pca-4 – Proteasome subunit alpha type in Neurospora crassa [U9W2Y4]

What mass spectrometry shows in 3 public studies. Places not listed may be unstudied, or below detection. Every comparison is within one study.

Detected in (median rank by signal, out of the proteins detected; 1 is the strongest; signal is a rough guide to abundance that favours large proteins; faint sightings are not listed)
- conidia — #460 of 3600 (1 study)
- mycelium — #520 of 3600 (1 study)
- cultured cells — #680 of 3200 (2 studies, 600 to 760)